## NCU04016 Phosphoglycerate mutase, Neurospora crassa

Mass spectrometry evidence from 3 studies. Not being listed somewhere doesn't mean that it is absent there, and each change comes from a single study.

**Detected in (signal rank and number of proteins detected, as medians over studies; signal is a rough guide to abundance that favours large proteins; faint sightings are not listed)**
- mycelium | no. 1500 of 3600 (1 study)
- cultured cells | no. 1400 of 3200 (2 studies, 1300 to 1500)
- conidia | no. 1500 of 3600 (1 study)